## I79_018277 Actin, gamma-enteric smooth muscle, Cricetulus griseus

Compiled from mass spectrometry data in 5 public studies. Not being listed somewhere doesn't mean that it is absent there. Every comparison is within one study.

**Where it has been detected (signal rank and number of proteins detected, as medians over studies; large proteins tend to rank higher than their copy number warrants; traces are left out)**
CHO-K1 cells	no. 300 of 4400 (3 studies, 22 to 1800)
CHO-K1GS cells	no. 2100 of 4700 (1 study)

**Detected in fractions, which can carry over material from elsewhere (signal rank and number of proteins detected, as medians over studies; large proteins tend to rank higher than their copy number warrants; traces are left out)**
CHO cells, subcellular fractions pooled	no. 280 of 4600 (1 study)
CHO cells, culture medium	no. 170 of 1400 (1 study)